# SEOA (Protein SIEVE ELEMENT OCCLUSION A), Arabidopsis thaliana [Q93XX2]

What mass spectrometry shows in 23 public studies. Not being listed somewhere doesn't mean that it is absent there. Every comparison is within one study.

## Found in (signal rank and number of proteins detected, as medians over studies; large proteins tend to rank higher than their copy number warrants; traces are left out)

• root	rank 730 of 5700 (6 studies, 160 to 2300)
• leaf	rank 1700 of 3200 (3 studies, 180 to 1700)
• seedling	rank 2200 of 5400 (5 studies, 1200 to 2800)
• whole plant	rank 2300 of 4300 (3 studies, 2100 to 3100)
• shoot	rank 3000 of 5200 (4 studies, 1200 to 4000)

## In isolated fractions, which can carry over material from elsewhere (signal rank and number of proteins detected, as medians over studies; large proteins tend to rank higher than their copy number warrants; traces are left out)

• leaf, cell wall	rank 37 of 2300 (1 study)
• inflorescence, nuclei-enriched extract	rank 320 of 3200 (1 study)
• leaf nuclei, nuclear extract	rank 440 of 1600 (1 study)

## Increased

• rosettes of Arabidopsis thaliana Col-0 plants grown in 12 h light/12 h dark | lhy cca1 mutant vs wild type, both at 15 min twilight | 2.1-fold (n=4)
• 12-day-old Arabidopsis thaliana seedlings | snap33-1 mutant vs wild type | 1.8-fold (n=3)

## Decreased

• leaves of 28-day-old Arabidopsis thaliana plants | pNHP1 line vs wild type | 2.6-fold (n=3)
• leaves of 28-day-old Arabidopsis thaliana plants | pNHP2 line vs wild type | 2.6-fold (n=3)
• roots of 14-day-old Arabidopsis thaliana seedlings grown on MS Gelzan plates | proUBQ10::sfGFP-MfnG (OMY-producing) vs wild type | 2.5-fold (n=3)
• 8-day-old dark-grown seedlings of Arabidopsis thaliana | lon1-1 mutant vs wild type Col-0 | 1.7-fold (n=3)

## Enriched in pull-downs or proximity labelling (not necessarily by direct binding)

• anti-GFP pull-downs from Arabidopsis thaliana seedlings | GFP-FREE1 pull-down vs GFP alone | quantified only in GFP-FREE1 (n=3)